## Importin subunit alpha (LOC100808498) in Glycine max [I1MGI7]

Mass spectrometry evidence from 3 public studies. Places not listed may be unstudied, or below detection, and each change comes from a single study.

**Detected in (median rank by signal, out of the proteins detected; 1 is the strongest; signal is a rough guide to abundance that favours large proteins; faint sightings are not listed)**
  radicle	#340 of 3100 (1 study)
  seed	#760 of 3500 (1 study)
  root	#2500 of 5500 (1 study)